Tyrosine-free versus complete defined diet with full amino acid content in whole female Drosophila melanogaster

Adult female Canton-S flies were fed for a week on a chemically defined diet with the full standard amino acid content, either complete or lacking tyrosine. Whole-body free amino acids and the tyrosine metabolites L-DOPA, dopamine and octopamine were measured. Because flies can convert phenylalanine into tyrosine, a diet rich in other amino acids may partly buffer the loss of dietary tyrosine.

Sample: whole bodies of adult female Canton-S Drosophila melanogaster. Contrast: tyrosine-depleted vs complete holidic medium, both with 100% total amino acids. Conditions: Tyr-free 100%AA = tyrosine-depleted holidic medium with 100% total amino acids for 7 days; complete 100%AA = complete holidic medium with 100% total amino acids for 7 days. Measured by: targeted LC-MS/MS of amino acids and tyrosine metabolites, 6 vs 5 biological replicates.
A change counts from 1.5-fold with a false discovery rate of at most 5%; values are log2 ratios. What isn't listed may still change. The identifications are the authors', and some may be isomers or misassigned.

Of 24 compounds tested, none was higher and 1 lower in “Tyr-free 100%AA” than in “complete 100%AA”.

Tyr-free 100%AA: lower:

| Metabolite | Log2 fold change |
| --- | --- |
| Levodopa | -0.7 |

With the full amino acid supply, leaving out tyrosine lowers L-DOPA only modestly, and tyrosine, dopamine and octopamine change much less than they do on a diet with reduced total amino acids.